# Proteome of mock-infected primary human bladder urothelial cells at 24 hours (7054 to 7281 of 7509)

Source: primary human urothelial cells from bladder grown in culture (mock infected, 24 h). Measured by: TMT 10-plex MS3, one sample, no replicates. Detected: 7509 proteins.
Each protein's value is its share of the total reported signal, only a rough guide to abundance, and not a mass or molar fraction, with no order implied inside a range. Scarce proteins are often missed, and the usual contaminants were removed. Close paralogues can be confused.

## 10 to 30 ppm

- ACSL6
- AIFM2
- ALKBH1
- AMBRA1
- ANKRD44
- ATP6V1G1
- ATP9A
- ATXN7L3
- BIRC5
- CCNY
- CD55
- CDCA7L
- CELSR2
- CHRD
- CNTNAP3
- COL4A1
- COQ5
- CTNNBIP1
- CXCL14
- DCAF5
- DPYS
- DYNLT3
- EXPH5
- FAM185A
- FLVCR1
- GPR107
- IBA57
- IFNAR1
- IFT80
- JAG2
- JAK2
- KDF1
- L3MBTL2
- MARCHF7
- MAU2
- MECOM
- MND1
- MORC4
- MTRF1
- NAA20
- NAA38
- NCAPH2
- NDUFC2
- NID2
- NPRL3
- NR1H3
- NR2F6
- PDSS2
- PHETA1
- PJA1
- PLEKHH2
- POU3F3
- PPP1R3G
- PTPN21
- QPCTL
- RAB5IF
- RAMAC
- RANGRF
- RHBDD1
- RNF168
- RWDD4
- SCOC
- SERINC1
- SHB
- SIRT1
- SLC27A3
- SLC35E1
- SLC9A9
- SMAD5
- SMUG1
- SNRNP35
- SNX19
- SPAST
- SRF
- STX2
- TGFBR1
- THEMIS2
- TMEM19
- TMUB2
- TOPORS
- UBE2E3
- USP6NL
- ZC3H6
- ZDHHC6
- ZNF28
- ZNF770

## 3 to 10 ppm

- ABCB4
- ABCC5
- ABCC8
- ACTR6
- ACVR1
- ADCY9
- ADGRE5
- AGAP1
- ALS2CL
- ANKRD2
- ARNT
- ARSD
- ATG2A
- ATP10A
- B4GALT7
- BAK1
- C12orf60
- C1GALT1C1
- CASP8AP2
- CASP9
- CD320
- CDK11A
- CDKN2C
- CERCAM
- CHFR
- CHRAC1
- CLDN7
- CMC2
- CMC4
- CNTRL
- COA5
- CPEB2
- CXXC5
- DALRD3
- DCTN6
- DENND5B
- EFHC1
- ELF2
- ENPP1
- F8
- FAM8A1
- FBXO4
- FEM1B
- GALNT12
- GAS2L3
- GFRA1
- GINM1
- GLIPR2
- GLRX2
- GPNMB
- GUCY1A1
- HID1
- IFT122
- IGFBP5
- IPP
- IRAG2
- KAT14
- KAT6A
- KATNBL1
- KBTBD2
- LIAS
- LIN54
- LYSMD1
- MAP1LC3A
- MCM8
- MEGF8
- MGAT4B
- MICA
- MLX
- MSRB1
- MUS81
- MYO3B
- NDFIP1
- NUDT14
- OGFOD2
- P4HTM
- PCDHGC3
- PDE5A
- PECR
- PGAP6
- PHYHIPL
- PLSCR3
- PNMA2
- POLR1H
- POMK
- PPP1R16A
- PPT2
- PSMC3IP
- PSMD6
- RASSF4
- RBFA
- RBM41
- RBMXL1
- RBX1
- RC3H1
- RFX3
- RGL2
- RNF220
- RNLS
- RPAIN
- RWDD1
- SAV1
- SIRT3
- SKIL
- SLC1A4
- SLC2A3
- SLC39A10
- SMPD1
- SNAPC3
- SOX4
- SPRY1
- SPRY2
- SUSD6
- TAF9B
- TFEB
- TIPIN
- TMEM131L
- TMEM154
- TMEM33
- TOMM20
- TRIB3
- TRIM2
- TRUB2
- TSEN2
- TSPAN1
- TWNK
- UBE2W
- UBN2
- UPRT
- VAMP5
- VAV3
- VPS54
- VWA1
- WDFY2
- WWOX
- YDJC
- ZBTB1
- ZFX
- ZHX1
- ZNF428
- ZNF740
- ZZZ3